## Nars, Asparaginyl-tRNA synthetase, cytoplasmic in Mus musculus

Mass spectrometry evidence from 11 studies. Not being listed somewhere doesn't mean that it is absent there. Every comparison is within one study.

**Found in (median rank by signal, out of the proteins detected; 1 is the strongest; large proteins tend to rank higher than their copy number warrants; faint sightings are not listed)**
Th2 cells — no. 500 of 7100 (1 study)
thalamus — no. 640 of 8800 (1 study)
Hepa 1-6 cells — no. 600 of 4500 (1 study)
cortical astrocytes — no. 370 of 1200 (1 study)
olfactory bulb — no. 640 of 2800 (1 study)
right atrium — no. 1600 of 5500 (1 study)
left atrium — no. 1600 of 5500 (1 study)
right ventricle — no. 1700 of 5100 (1 study)
aorta — no. 1000 of 1500 (1 study)

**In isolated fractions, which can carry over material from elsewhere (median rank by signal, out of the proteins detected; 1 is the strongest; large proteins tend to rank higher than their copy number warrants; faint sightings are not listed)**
liver, extracellular matrix — no. 250 of 2800 (1 study)
embryonic stem cells, nucleus — no. 790 of 3100 (1 study)

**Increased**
MYC-driven hepatocellular carcinoma (MYC on) vs normal liver (MYC off) — liver of LAP-tTA/tetO-MYC mice — 2.6x (n=9)
Ndufs4 knockout vs non-targeting control — allograft tumors of mouse melanoma cells grown in C57BL/6 mice — 1.5x (n=4)